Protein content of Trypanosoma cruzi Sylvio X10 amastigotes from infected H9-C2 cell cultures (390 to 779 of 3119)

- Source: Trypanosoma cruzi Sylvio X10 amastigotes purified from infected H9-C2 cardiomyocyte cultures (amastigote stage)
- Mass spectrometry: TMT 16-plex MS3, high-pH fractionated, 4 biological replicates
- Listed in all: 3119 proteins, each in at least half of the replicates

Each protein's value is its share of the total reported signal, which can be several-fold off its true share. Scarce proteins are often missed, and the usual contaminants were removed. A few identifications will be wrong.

| rank | gene | protein | amount (%) |
| --- | --- | --- | --- |
| 390 | Tc00.1047053511001.120 | 60S ribosomal protein L18a | 0.063 |
| 391 | C4B63_32g46 | Calpain-like cysteine peptidase | 0.063 |
| 392 | C3747_144g95 | BAR domain-containing protein | 0.063 |
| 393 | TCDM_02568 | NADH-cytochrome b5 reductase | 0.063 |
| 394 | C4B63_25g294 | Thioredoxin domain-containing protein | 0.063 |
| 395 | TCDM_14291 | Adenosine 5'-monophosphoramidase | 0.063 |
| 396 | TCDM_00169 | Cystathione gamma lyase | 0.063 |
| 397 | C3747_152g75 | CCR4-NOT transcription complex subunit 11 | 0.063 |
| 398 | C4B63_16g105 | Coronin | 0.062 |
| 399 | TCDM_02089 | Uncharacterized protein | 0.062 |
| 400 | TCDM_13966 | Ribosomal protein S19 | 0.062 |
| 401 | TCDM_14134 | Anamorsin C-terminal domain-containing protein | 0.062 |
| 402 | TCDM_09452 | Glucosidase II subunit alpha | 0.062 |
| 403 | TCDM_00598 | Proteasome alpha 7 subunit | 0.062 |
| 404 | Tc00.1047053508153.400 | non-specific serine/threonine protein kinase | 0.062 |
| 405 | C4B63_19g46 | Putative retrotransposon hot spot protein (RHS) | 0.061 |
| 406 | C4B63_25g312 | Proteasome subunit alpha type | 0.061 |
| 407 | C4B63_18g2 | Putative L-threonine 3-dehydrogenase | 0.061 |
| 408 | MOQ_004784 | Protein kinase, putative | 0.06 |
| 409 | Tc00.1047053506247.220 | Histidine ammonia-lyase | 0.06 |
| 410 | Tc00.1047053503395.50 | 40S ribosomal protein S12 | 0.06 |
| 411 | C4B63_47g68 | Epsin | 0.06 |
| 412 | TCDM_04049 | DUF1479 domain protein | 0.059 |
| 413 | C4B63_207g13 | Aldo/keto reductase | 0.059 |
| 414 | C4B63_43g154 | Microtubule-binding protein MIP-T3 | 0.059 |
| 415 | TCDM_04540 | CCT-beta | 0.059 |
| 416 | Tc00.1047053508197.20 | ADP-ribosylation factor, putative | 0.059 |
| 417 | C3747_10g6 | Putative receptor for activated C kinase 1 | 0.059 |
| 418 | TCDM_14147 | SKP1 component dimerisation domain-containing protein | 0.058 |
| 419 | C3747_104g109 | MORN repeat-containing protein 1 | 0.058 |
| 420 | C3747_13g841c | Putative 40S ribosomal protein S15A | 0.058 |
| 421 | TCDM_03809 | Flagellum attachment zone protein 3 | 0.058 |
| 422 | C4B63_150g39 | Putative transportin2-like protein | 0.058 |
| 423 | C3747_271g40 | NTF2 domain-containing protein | 0.058 |
| 424 | TCDM_14496 | Bromo domain-containing protein | 0.058 |
| 425 | C4B63_24g1533c | Uncharacterized protein | 0.058 |
| 426 | C4B63_28g114 | Triosephosphate isomerase | 0.058 |
| 427 | C3747_23g159 | Histone H2A | 0.058 |
| 428 | TCDM_02411 | UTP--glucose-1-phosphate uridylyltransferase | 0.057 |
| 429 | MOQ_006966 | Proteasome regulatory ATPase subunit 2, putative | 0.057 |
| 430 | C3747_93g51 | Cytochrome oxidase subunit VII | 0.057 |
| 431 | ECC02_001237 | Uncharacterized protein | 0.057 |
| 432 | Tc00.1047053510359.270 | Mitochondrial RNA-binding protein 2, putative | 0.056 |
| 433 | TCDM_00515 | Sarcoplasmic reticulum glycoprotein | 0.056 |
| 434 | C4B63_47g31 | adenylate kinase | 0.056 |
| 435 | C4B63_2g185 | Prostaglandin F2alpha synthase | 0.056 |
| 436 | C3747_45g239 | Putative 3-oxo-5-alpha-steroid 4-dehydrogenase | 0.056 |
| 437 | TCDM_03997 | Spliced leader RNA PSE-promoter transcription factor | 0.056 |
| 438 | C4B63_20g170 | Glucosamine-6-phosphate isomerase | 0.056 |
| 439 | C3747_18g355 | Putative ABC transporter | 0.056 |
| 440 | TCDM_02614 | Mu-adaptin 1 | 0.056 |
| 441 | C4B63_128g42 | Putative paraflagellar rod component par4 | 0.055 |
| 442 | C4B63_17g221 | Aurora kinase | 0.055 |
| 443 | Tc00.1047053510265.20 | 26S protease regulatory subunit, putative | 0.055 |
| 444 | TCDM_06272 | 2-hydroxy-3-oxopropionate reductase | 0.055 |
| 445 | C3747_451g7 | Putative trans-sialidase, Group II | 0.055 |
| 446 | C3747_16g195 | Putative elongation factor 1-gamma (EF-1-gamma) | 0.055 |
| 447 | C3747_23g325 | Eukaryotic translation initiation factor 3 subunit b | 0.055 |
| 448 | ECC02_007536 | Uncharacterized protein | 0.055 |
| 449 | pfk | ATP-dependent 6-phosphofructokinase | 0.055 |
| 450 | C4B63_20g114 | Putative retrotransposon hot spot (RHS) protein | 0.055 |
| 451 | C4B63_22g163 | Putative calpain cysteine peptidase | 0.055 |
| 452 | C3747_133g46 | Paralyzed flagella protein 16 | 0.055 |
| 453 | C4B63_4g171 | Putative enoyl-CoA hydratase, mitochondrial | 0.055 |
| 454 | C4B63_16g319 | Uncharacterized protein | 0.055 |
| 455 | C4B63_2g566 | phenylalanine--tRNA ligase | 0.055 |
| 456 | C3747_21g16 | V-type proton ATPase subunit G | 0.055 |
| 457 | C4B63_38g47 | fructose-bisphosphatase | 0.054 |
| 458 | C4B63_11g305c | Uncharacterized protein | 0.054 |
| 459 | TCDM_03319 | LsmAD domain-containing protein | 0.054 |
| 460 | TCDM_06700 | Retrotransposon hot spot (RHS) protein | 0.054 |
| 461 | TCDM_06077 | Kinetoplast DNA-associated protein | 0.054 |
| 462 | C4B63_2g1634c | Uncharacterized protein | 0.054 |
| 463 | Tc00.1047053506401.220 | Electron transfer flavoprotein-ubiquinone oxidoreductase | 0.054 |
| 464 | C3747_83g43 | Putative proteasome regulatory ATPase subunit 5 | 0.054 |
| 465 | C3747_15g225 | Vacuolar import/degradation Vid27 C-terminal domain-containing protein | 0.054 |
| 466 | TCDM_09531 | Hydroxymethylglutaryl-coenzyme A synthase N-terminal domain-containing protein | 0.054 |
| 467 | C4B63_52g40 | Putative immunodominant antigen | 0.054 |
| 468 | C4B63_193g9 | Metallo-peptidase, Clan MF, Family M17 | 0.054 |
| 469 | C4B63_75g59 | 40S ribosomal protein S6 | 0.053 |
| 470 | TCDM_08179 | Acetylornithine deacetylase | 0.053 |
| 471 | C3747_12g40 | AMMECR1 domain-containing protein | 0.053 |
| 472 | Rab5 | Putative Ras-related protein Rab5A | 0.053 |
| 473 | Tc00.1047053511395.30 | Serine/threonine-protein phosphatase 2A activator | 0.053 |
| 474 | TCDM_08151 | Uncharacterized protein | 0.053 |
| 475 | C4B63_7g145 | Uncharacterized protein | 0.053 |
| 476 | TCDM_04429 | Exportin 1 | 0.053 |
| 477 | C4B63_102g38 | Putative plectin | 0.053 |
| 478 | C4B63_38g189 | Putative trans-sialidase, Group II | 0.053 |
| 479 | C4B63_26g201 | Phosphodiesterase | 0.053 |
| 480 | C4B63_63g91 | Rab-GAP TBC domain-containing protein | 0.053 |
| 481 | ECC02_000533 | Ubiquitin-like domain-containing protein | 0.053 |
| 482 | C4B63_6g588 | Peptidyl-prolyl cis-trans isomerase | 0.053 |
| 483 | C4B63_19g101 | U-rich RNA-binding protein UBP-2 | 0.052 |
| 484 | C4B63_4g177 | AAA+ ATPase domain-containing protein | 0.052 |
| 485 | C3747_411g14 | Putative retrotransposon hot spot (RHS) protein | 0.052 |
| 486 | C3747_49g156 | Uncharacterized protein | 0.051 |
| 487 | MOQ_003803 | Prohibitin | 0.051 |
| 488 | C4B63_46g15 | Kinesin-like protein | 0.051 |
| 489 | C4B63_14g246 | Putative microtubule-associated protein | 0.051 |
| 490 | TCDM_01500 | Ubiquitin fusion degradation protein 2 | 0.051 |
| 491 | TCDM_03358 | Xaa-Pro dipeptidase | 0.051 |
| 492 | C4B63_26g252 | Putative nucleosome assembly protein-like protein | 0.051 |
| 493 | ECC02_000347 | Protein mkt1 | 0.05 |
| 494 | C4B63_2g455 | Putative Cytoplasmic dynein 2 heavy chain (DYNC2H1) | 0.05 |
| 495 | TCDM_01363 | Inosine/uridine-preferring nucleoside hydrolase domain-containing protein | 0.05 |
| 496 | ECC02_006509 | Uncharacterized protein | 0.05 |
| 497 | Tc00.1047053505843.24 | Succinate dehydrogenase, putative | 0.05 |
| 498 | C3747_547g11 | Phosphoinositide phospholipase C | 0.05 |
| 499 | C4B63_134g37 | Putative orotidine-5-phosphate decarboxylase/orotate phosphoribosyltransferase | 0.049 |
| 500 | Tc00.1047053509793.30 | Kinetoplast DNA-associated protein, putative | 0.049 |
| 501 | TCDM_00499 | Fibrillarin | 0.049 |
| 502 | C4B63_23g71 | Template-activating factor I | 0.049 |
| 503 | C3747_155g13 | Putative aldehyde dehydrogenase | 0.049 |
| 504 | TCDM_08578 | Acetyl-CoA carboxylase | 0.049 |
| 505 | C4B63_4g175 | Putative ras-related protein Rab21 | 0.049 |
| 506 | Tc00.1047053511209.10 | Vacuolar proton pump subunit B | 0.049 |
| 507 | C3747_139g48 | Putative 40S ribosomal protein S9 | 0.049 |
| 508 | C3747_49g168 | non-specific serine/threonine protein kinase | 0.049 |
| 509 | Tc00.1047053503719.20 | Small ribosomal subunit protein uS2 | 0.049 |
| 510 | C3747_71g797c | Heat shock factor binding protein 1 | 0.049 |
| 511 | KATNA1 | Katanin p60 ATPase-containing subunit A1 | 0.049 |
| 512 | TCDM_03589 | D-isomer specific 2-hydroxyacid dehydrogenase-protein | 0.049 |
| 513 | ECC02_007059 | TOG domain-containing protein | 0.048 |
| 514 | TCDM_04619 | BAR domain-containing protein | 0.048 |
| 515 | C4B63_7g59 | PPM-type phosphatase domain-containing protein | 0.048 |
| 516 | Q7YWE5 | Purine nucleoside phosphorylase | 0.048 |
| 517 | Tc00.1047053510187.470 | Transmembrane protein | 0.048 |
| 518 | TCDM_02746 | Flagellum attachment zone protein 8 | 0.048 |
| 519 | C4B63_39g359 | Uncharacterized protein | 0.048 |
| 520 | TCDM_02118 | RNA-binding protein | 0.048 |
| 521 | TCDM_01419 | TOG domain-containing protein | 0.048 |
| 522 | C4B63_78g25 | Nucleoplasmin-like domain-containing protein | 0.048 |
| 523 | C4B63_113g39 | Putative MRB1-associated protein | 0.047 |
| 524 | C3747_50g18 | cysteine--tRNA ligase | 0.047 |
| 525 | Tc00.1047053510285.80 | Basal body component | 0.047 |
| 526 | TCDM_05606 | methionine--tRNA ligase | 0.047 |
| 527 | TCDM_08555 | ERGIC and golgi family 3 | 0.047 |
| 528 | C4B63_15g15 | dolichyl-diphosphooligosaccharide--protein glycotransferase | 0.047 |
| 529 | Tc00.1047053506977.90 | Proteasome regulatory non-ATPase subunit 5, putative | 0.047 |
| 530 | C4B63_6g227 | Eukaryotic translation initiation factor 3 subunit E | 0.047 |
| 531 | TCDM_00457 | Uncharacterized protein | 0.047 |
| 532 | TCDM_04801 | ATP-binding cassette protein | 0.047 |
| 533 | ECC02_010260 | Sialidase domain-containing protein | 0.047 |
| 534 | C3747_184g52 | Putative guide RNA associated protein, GAP1 | 0.047 |
| 535 | TCDM_03990 | Monooxygenase | 0.047 |
| 536 | C4B63_52g143 | Multifunctional fusion protein | 0.047 |
| 537 | TCDM_14317 | valine--tRNA ligase | 0.046 |
| 538 | Tc00.1047053510655.30 | RNA helicase | 0.046 |
| 539 | C3747_124g69 | Putative 60S ribosomal protein L11 | 0.046 |
| 540 | C4B63_119g39 | Putative retrotransposon hot spot (RHS) protein | 0.046 |
| 541 | Tc00.1047053508507.50 | Stress-response A/B barrel domain-containing protein | 0.046 |
| 542 | Tc00.1047053508707.224 | Tubulin-specific chaperone A | 0.046 |
| 543 | ECC02_001200 | Leishmanolysin-like peptidase | 0.046 |
| 544 | C4B63_22g183 | Uncharacterized protein | 0.046 |
| 545 | C4B63_11g64 | Protein kinase domain-containing protein | 0.046 |
| 546 | C4B63_9g235 | Putative RNA-binding protein | 0.046 |
| 547 | C4B63_63g81 | Protein transport protein SEC23 | 0.046 |
| 548 | C4B63_4g201 | TOG domain-containing protein | 0.045 |
| 549 | C4B63_57g120 | Flagellar Member 1 | 0.045 |
| 550 | C3747_59g212 | Putative ribonuclease mar1 | 0.045 |
| 551 | TCDM_05201 | Dynein heavy chain | 0.045 |
| 552 | MOQ_007971 | 60S ribosomal protein L2, putative | 0.045 |
| 553 | C4B63_19g135 | Ubiquitin carboxyl-terminal hydrolase | 0.045 |
| 554 | C4B63_47g42 | Putative intraflagellar transport protein 81 | 0.045 |
| 555 | TCDM_07923 | Sec1 family transport protein | 0.045 |
| 556 | TCDM_08181 | HECT-type E3 ubiquitin transferase | 0.045 |
| 557 | C3747_104g131 | S-adenosylmethionine synthase | 0.044 |
| 558 | C3747_366g24 | Putative 40S ribosomal protein S11 | 0.044 |
| 559 | TCDM_02094 | UV excision repair protein RAD23 | 0.044 |
| 560 | C4B63_55g179 | Flagellar Member 3 | 0.044 |
| 561 | C3747_192g40 | Serine/threonine-protein phosphatase | 0.044 |
| 562 | TCDM_02319 | Uncharacterized protein | 0.044 |
| 563 | C3747_19g72 | Kinetoplast DNA-associated protein | 0.044 |
| 564 | C4B63_112g36 | Glycerol-3-phosphate dehydrogenase | 0.044 |
| 565 | Tc00.1047053506327.30 | SCD domain-containing protein | 0.044 |
| 566 | MOQ_001322 | Probable eukaryotic initiation factor 4A | 0.044 |
| 567 | C4B63_79g39 | Temperature dependent protein affecting M2 dsRNA replication | 0.044 |
| 568 | P26643 | Large ribosomal subunit protein P1 | 0.044 |
| 569 | C4B63_198g23 | Putative retrotransposon hot spot (RHS) protein | 0.044 |
| 570 | TCDM_05994 | Eukaryotic translation initiation factor 3 subunit 8 | 0.044 |
| 571 | C3747_140g67 | RRM domain-containing protein | 0.043 |
| 572 | TCDM_01279 | Dynein heavy chain | 0.043 |
| 573 | C4B63_351g6 | Nucleosome assembly protein | 0.043 |
| 574 | C4B63_14g68 | Paraflagellar rod component | 0.043 |
| 575 | C4B63_18g29 | Putative phosphopantothenoylcysteine decarboxylase | 0.043 |
| 576 | TCDM_08229 | Eukaryotic translation initiation factor 3 subunit a | 0.043 |
| 577 | C3747_2g481 | Uncharacterized protein | 0.043 |
| 578 | TCDM_02480 | Dynein heavy chain | 0.043 |
| 579 | C4B63_339g7 | N(6)-L-threonylcarbamoyladenine synthase | 0.043 |
| 580 | C4B63_42g63 | Adenosine kinase | 0.043 |
| 581 | RibpS4 | 40S ribosomal protein S4 | 0.043 |
| 582 | MOQ_005330 | Proteasome subunit alpha type | 0.043 |
| 583 | Tc00.1047053506945.30 | CAS/CSE/importin domain protein, putative | 0.043 |
| 584 | Tc00.1047053508667.49 | Small nuclear ribonucleoprotein Sm D2 | 0.043 |
| 585 | C3747_14g65 | Eukaryotic translation initiation factor 2 subunit alpha | 0.043 |
| 586 | C3747_121g20 | Putative heat shock protein Hsp20 | 0.043 |
| 587 | C4B63_5g352 | Present in the outer mitochondrial membrane proteome 10 | 0.043 |
| 588 | TCDM_07669 | Mitogen-activated protein kinase | 0.043 |
| 589 | C4B63_16g155 | Short-chain dehydrogenase | 0.042 |
| 590 | C4B63_124g19 | Leishmanolysin-like peptidase | 0.042 |
| 591 | C3747_99g670c | Putative 60S ribosomal protein L36 | 0.042 |
| 592 | C4B63_19g195 | Nuclear pore complex protein 158 | 0.042 |
| 593 | Tc00.1047053509153.120 | Medium-chain specific acyl-CoA dehydrogenase, mitochondrial | 0.042 |
| 594 | TCDM_07745 | Regulatory subunit of protein kinase a-like protein | 0.042 |
| 595 | TCDM_03446 | CCR4-NOT transcription complex subunit 10 | 0.042 |
| 596 | C4B63_14g170 | 19S proteasome regulatory subunit | 0.042 |
| 597 | C3747_120g56 | Uncharacterized protein | 0.042 |
| 598 | TCDM_03536 | L-2-hydroxyglutarate dehydrogenase, mitochondrial | 0.042 |
| 599 | C3747_25g16 | Alpha-1,3/1,6-mannosyltransferase ALG2 | 0.042 |
| 600 | TCDM_01537 | Kinesin motor domain-containing protein | 0.042 |
| 601 | C4B63_255g16 | DNA-directed RNA polymerase subunit | 0.042 |
| 602 | C4B63_19g23 | Putative intraflagellar transport protein 88 | 0.041 |
| 603 | TCDM_00519 | RNA-binding protein | 0.041 |
| 604 | TCDM_02525 | Pyrroline-5-carboxylate reductase | 0.041 |
| 605 | Tc00.1047053506413.80 | Peptidyl-prolyl cis-trans isomerase | 0.041 |
| 606 | Tc00.1047053511815.40 | Guide RNA associated protein, GAP2 | 0.041 |
| 607 | C4B63_48g132 | Putative universal minicircle sequence binding protein | 0.041 |
| 608 | C4B63_42g196 | Uncharacterized protein | 0.041 |
| 609 | TCDM_07278 | Dihydrolipoamide acetyltransferase component of pyruvate dehydrogenase complex | 0.041 |
| 610 | Tc00.1047053506739.50 | Heat shock protein HslVU, ATPase subunit HslU, putative | 0.041 |
| 611 | C4B63_16g134 | Succinate dehydrogenase iron-sulfur subunit | 0.041 |
| 612 | TCDM_02490 | Phosphomannomutase-like protein | 0.041 |
| 613 | TCDM_02498 | H(+)-transporting two-sector ATPase | 0.041 |
| 614 | C3747_6g2159c | Putative cytochrome c | 0.041 |
| 615 | C3747_318g17 | Putative Ran-binding protein 1 | 0.04 |
| 616 | C4B63_58g145 | Putative R27-2 protein | 0.04 |
| 617 | C4B63_6g537 | Putative P27 protein | 0.04 |
| 618 | C3747_4g682 | Glucosidase 2 subunit beta | 0.04 |
| 619 | C4B63_69g26 | mannosyl-glycoprotein endo-beta-N-acetylglucosaminidase | 0.04 |
| 620 | C4B63_40g97 | Eukaryotic translation initiation factor 4 gamma 4 | 0.04 |
| 621 | C4B63_2g85 | Autophagy-related protein 24 | 0.04 |
| 622 | C3747_22g330 | Putative proteasome regulatory ATPase subunit 1 | 0.04 |
| 623 | C4B63_49g65 | Putative farnesyl pyrophosphate synthase | 0.04 |
| 624 | C4B63_196g30 | MATH domain-containing protein | 0.039 |
| 625 | C4B63_30g261 | deoxyribose-phosphate aldolase | 0.039 |
| 626 | C3747_63g69 | Putative NAD dependent epimerase/dehydratase family | 0.039 |
| 627 | C4B63_24g215 | Putative methyltransferase domain containing protein | 0.039 |
| 628 | C4B63_28g81 | Uncharacterized protein | 0.039 |
| 629 | C4B63_192g14 | OCRE domain-containing protein | 0.039 |
| 630 | TCDM_04685 | La RNA binding protein | 0.039 |
| 631 | MOQ_004191 | Proteasome regulatory non-ATPase subunit 3, putative | 0.039 |
| 632 | C4B63_19g76 | Uncharacterized protein | 0.039 |
| 633 | C4B63_24g263 | Putative nitrilase | 0.039 |
| 634 | C4B63_157g33 | AAA+ ATPase domain-containing protein | 0.039 |
| 635 | TCDM_05074 | Coatomer subunit epsilon | 0.039 |
| 636 | C4B63_31g99 | Uncharacterized protein | 0.038 |
| 637 | C3747_60g154 | Coiled-coil domain-containing protein 40 | 0.038 |
| 638 | TCDM_11532 | C3H1-type domain-containing protein | 0.038 |
| 639 | C4B63_2g692 | Proteasome subunit beta | 0.038 |
| 640 | TCDM_02337 | Phosphatidic acid phosphatase | 0.038 |
| 641 | TCDM_02821 | Thiolase protein-like protein | 0.038 |
| 642 | C4B63_42g217 | PPM-type phosphatase domain-containing protein | 0.038 |
| 643 | C4B63_21g264 | Protein transport protein SEC23 | 0.038 |
| 644 | C4B63_6g220 | Putative glycosomal membrane protein | 0.038 |
| 645 | C4B63_4g99 | Uncharacterized protein | 0.038 |
| 646 | A0A6B7FNM3 | Phosphodiesterase | 0.038 |
| 647 | C4B63_21g38 | Cilia- and flagella-associated protein 45 | 0.038 |
| 648 | A0A8F8FLC1 | Dihydroxyacetone kinase | 0.038 |
| 649 | TCDM_14195 | Heat shock protein 20 | 0.038 |
| 650 | C4B63_28g47 | Serine/threonine-protein phosphatase 4 regulatory subunit 4 | 0.038 |
| 651 | TCDM_04728 | Thioredoxin | 0.038 |
| 652 | TCDM_00418 | Nuclear segregation protein | 0.037 |
| 653 | C3747_136g78 | Ras-related protein Rab-14 | 0.037 |
| 654 | C4B63_175g20 | Putative dynein heavy chain | 0.037 |
| 655 | TCDM_13387 | Leishmanolysin-like peptidase | 0.037 |
| 656 | C4B63_13g242 | Putative 40S ribosomal protein S10 | 0.037 |
| 657 | TCDM_05985 | Nucleoporin | 0.037 |
| 658 | C3747_193g64 | 40S ribosomal protein S3 | 0.037 |
| 659 | C4B63_207g16 | Putative 40S ribosomal protein S2 | 0.037 |
| 660 | C4B63_17g108 | Putative ABC transporter | 0.037 |
| 661 | C4B63_93g71 | Putative soluble N-ethylmaleimide sensitive factor (NSF) attachment protein | 0.037 |
| 662 | TCDM_00325 | Phosphatidylinositol-4-phosphate 5-kinase | 0.037 |
| 663 | C3747_7g278 | Cytosolic Fe-S cluster assembly factor NUBP1 homolog | 0.037 |
| 664 | Tc00.1047053508041.60 | Eukaryotic peptide chain release factor GTP-binding subunit | 0.037 |
| 665 | C4B63_57g88 | rRNA 2'-O-methyltransferase fibrillarin | 0.037 |
| 666 | C4B63_116g18 | Glutamate--cysteine ligase | 0.037 |
| 667 | C3747_172g58 | SKP1-like protein | 0.037 |
| 668 | Tc00.1047053508173.100 | Monooxygenase, putative | 0.037 |
| 669 | Tc00.1047053511805.20 | Trichohyalin, putative | 0.037 |
| 670 | TCDM_06097 | Mitogen activated protein kinase | 0.037 |
| 671 | tcact1 | aspartate carbamoyltransferase | 0.037 |
| 672 | ECC02_001838 | Major vault protein | 0.037 |
| 673 | TCDM_13329 | Leishmanolysin-like peptidase | 0.037 |
| 674 | C4B63_251g12 | PH domain-containing protein | 0.036 |
| 675 | MIP | peptidylprolyl isomerase | 0.036 |
| 676 | PEPM | phosphoenolpyruvate mutase | 0.036 |
| 677 | C3747_11g389 | Putative mitochondrial carrier protein | 0.036 |
| 678 | C4B63_243g12 | Vta1/callose synthase N-terminal domain-containing protein | 0.036 |
| 679 | C4B63_78g33 | NAD(P)-binding domain-containing protein | 0.036 |
| 680 | TCDM_06857 | GMP synthase (glutamine-hydrolyzing) | 0.036 |
| 681 | C4B63_17g128 | Putative cleavage and polyadenylation specificity factor-like protein | 0.036 |
| 682 | C4B63_23g230 | Putative intraflagellar transport protein C3 | 0.036 |
| 683 | C4B63_47g111 | Multifunctional fusion protein | 0.036 |
| 684 | C4B63_32g234 | 40S ribosomal protein S8 | 0.036 |
| 685 | C4B63_2g309 | non-specific serine/threonine protein kinase | 0.036 |
| 686 | ECC02_004702 | Ribosomal protein S6 NPH2/RS6-like protein | 0.036 |
| 687 | C3747_15g392 | Putative maoC-like dehydratase | 0.036 |
| 688 | C3747_141g14 | Putative cytochrome c oxidase VIII (COX VIII) | 0.036 |
| 689 | KYNU | Kynureninase | 0.035 |
| 690 | ATOM69 | ATOM69 protein | 0.035 |
| 691 | C4B63_31g74 | Inositol phosphosphingolipids phospholipase C | 0.035 |
| 692 | TCDM_11729 | Retrotransposon hot spot (RHS) protein | 0.035 |
| 693 | Tc00.1047053511291.90 | 40S ribosomal protein S13, putative | 0.035 |
| 694 | Tc00.1047053503697.70 | Uncharacterized protein | 0.035 |
| 695 | TCDM_00258 | Ubiquitin carboxyl-terminal hydrolase | 0.035 |
| 696 | C4B63_31g226 | Putative glutamine dependent carbamoyl-phosphate synthase | 0.035 |
| 697 | ECC02_001753 | 60S ribosomal protein L13 | 0.035 |
| 698 | C4B63_2g4 | ubiquitinyl hydrolase 1 | 0.035 |
| 699 | C4B63_11g25 | (d)CMP kinase | 0.035 |
| 700 | C4B63_4g469 | C-CAP/cofactor C-like domain-containing protein | 0.035 |
| 701 | C4B63_54g62 | Putative proteasome activator protein pa26 | 0.035 |
| 702 | C3747_1g240 | Putative mitochondrial phosphate transporter | 0.035 |
| 703 | C4B63_2g551 | Eukaryotic translation initiation factor 4E-1 | 0.035 |
| 704 | C4B63_18g30 | AP-4 complex subunit epsilon | 0.035 |
| 705 | TCDM_06206 | Fatty acyl CoA synthetase 2 | 0.035 |
| 706 | C4B63_31g265 | Dihydroorotate dehydrogenase (fumarate) | 0.035 |
| 707 | TCDM_07590 | Eukaryotic translation initiation factor 3 subunit I | 0.035 |
| 708 | C4B63_2g22 | Nucleoporin | 0.035 |
| 709 | TCDM_05346 | PCI domain-containing protein | 0.035 |
| 710 | TCDM_08356 | C2 NT-type domain-containing protein | 0.035 |
| 711 | C4B63_4g322 | Putative tubulin cofactor C domain-containing protein RP2 | 0.034 |
| 712 | C3747_10g640 | MsrB domain-containing protein | 0.034 |
| 713 | TCDM_01135 | Intraflagellar transport protein 122 homolog | 0.034 |
| 714 | TCDM_05464 | Trypanothione synthetase | 0.034 |
| 715 | C4B63_2g302 | Proteasome subunit alpha type | 0.034 |
| 716 | C4B63_116g22 | C3H1-type domain-containing protein | 0.034 |
| 717 | C4B63_101g10 | Methyltransferase | 0.034 |
| 718 | C4B63_14g62 | Putative kinetoplast DNA-associated protein | 0.034 |
| 719 | C3747_62g185 | Putative actin | 0.034 |
| 720 | C3747_7g193 | Putative N-acetylglucosamine-6-phosphate deacetylase-like protein | 0.034 |
| 721 | C4B63_127g56 | Putative inositol polyphosphate 1-phosphatase | 0.034 |
| 722 | C4B63_30g133 | Saccharopine dehydrogenase NADP binding domain-containing protein | 0.034 |
| 723 | C4B63_11g50 | General negative regulator of transcription subunit 5 | 0.034 |
| 724 | ECC02_006224 | Sialidase domain-containing protein | 0.034 |
| 725 | TCDM_01002 | Serine/threonine protein phosphatase 2A regulatory subunit | 0.034 |
| 726 | TCDM_03208 | non-specific serine/threonine protein kinase | 0.034 |
| 727 | Tc00.1047053510769.90 | 60S ribosomal protein L32, putative | 0.034 |
| 728 | C4B63_18g204 | 3-hydroxy-3-methylglutaryl coenzyme A reductase | 0.034 |
| 729 | Tc00.1047053508153.760 | Uncharacterized protein | 0.034 |
| 730 | C4B63_11g70 | Putative mitochondrial RNA binding complex 1 subunit | 0.034 |
| 731 | C4B63_56g88 | C2HC/C3H-type domain-containing protein | 0.033 |
| 732 | Tc00.1047053507023.230 | Splicing factor 3A, putative | 0.033 |
| 733 | TCDM_07694 | Uncharacterized protein | 0.033 |
| 734 | TCDM_00682 | Sister chromatid cohesion protein | 0.033 |
| 735 | TCDM_14270 | peptide-methionine (S)-S-oxide reductase | 0.033 |
| 736 | C4B63_28g39 | Ankyrin/TPR repeat protein | 0.033 |
| 737 | Tc00.1047053508693.20 | DNA topoisomerase I | 0.033 |
| 738 | C4B63_147g165c | Putative ribosomal protein L38 | 0.033 |
| 739 | C4B63_81g92 | Phosphomannomutase | 0.033 |
| 740 | C3747_25g80 | hydroxymethylglutaryl-CoA lyase | 0.033 |
| 741 | TCDM_14526 | Phosphoglycerate kinase | 0.033 |
| 742 | ECC02_005312 | 60S ribosomal protein L10 | 0.033 |
| 743 | C4B63_70g77 | inorganic diphosphatase | 0.033 |
| 744 | TCDM_07596 | glycine--tRNA ligase | 0.033 |
| 745 | Tc00.1047053506559.380 | Centrin, putative | 0.033 |
| 746 | C3747_45g257 | Eukaryotic translation initiation factor 3 subunit F | 0.033 |
| 747 | C4B63_10g119 | Putative 60S ribosomal protein L4 | 0.033 |
| 748 | TCDM_05801 | SNAP protein | 0.033 |
| 749 | h2a | Histone H2A | 0.033 |
| 750 | TCDM_02127 | Eukaryotic translation initiation factor 3 subunit 7-like protein | 0.033 |
| 751 | C4B63_133g46 | Malate dehydrogenase | 0.033 |
| 752 | Tc00.1047053506679.100 | 40S ribosomal protein S18, putative | 0.033 |
| 753 | C4B63_8g510 | Acyl-ACP thioesterase-like C-terminal domain-containing protein | 0.032 |
| 754 | Tc00.1047053508409.210 | Hsc70-interacting protein, putative | 0.032 |
| 755 | Tc00.1047053506573.30 | Tyrosyl or methionyl-tRNA synthetase, putative | 0.032 |
| 756 | C4B63_4g128 | Flagellum attachment zone protein 9 | 0.032 |
| 757 | TCDM_03311 | MIF4G domain-containing protein | 0.032 |
| 758 | Tc00.1047053510741.180 | Probable eukaryotic initiation factor 4A | 0.032 |
| 759 | TCDM_04657 | Mitochondrial processing peptidase alpha subunit | 0.032 |
| 760 | C4B63_2g795 | Putative chaperone DNAJ protein | 0.032 |
| 761 | TCDM_05062 | mannose-6-phosphate isomerase | 0.032 |
| 762 | C4B63_13g263 | Mannosyltransferase | 0.032 |
| 763 | Tc00.1047053503703.40 | Uncharacterized protein | 0.032 |
| 764 | TCDM_07480 | Uncharacterized protein | 0.032 |
| 765 | TCDM_01100 | N-acetyltransferase subunit Nat1 | 0.032 |
| 766 | C3747_101g163 | Putative kinesin-like protein | 0.032 |
| 767 | C4B63_12g253 | Putative GTP-binding protein | 0.032 |
| 768 | C4B63_2g105 | Uncharacterized protein | 0.032 |
| 769 | C4B63_13g167 | Putative stress-inducible protein STI1-like | 0.031 |
| 770 | TCDM_01197 | Cytochrome-c oxidase | 0.031 |
| 771 | Tc00.1047053504181.20 | 40S ribosomal protein S23, putative | 0.031 |
| 772 | C4B63_7g425 | Putative cell differentiation protein | 0.031 |
| 773 | C4B63_6g444 | Putative phosphonopyruvate decarboxylase | 0.031 |
| 774 | TCDM_08767 | Mitochondrial import receptor subunit | 0.031 |
| 775 | Tc00.1047053510575.200 | Chaperone DnaJ protein, putative | 0.031 |
| 776 | TCDM_04639 | Major vault protein | 0.031 |
| 777 | C4B63_30g212 | Uncharacterized protein | 0.031 |
| 778 | C4B63_23g29 | RRM domain-containing protein | 0.031 |
| 779 | C4B63_93g64 | Putative amidohydrolase | 0.031 |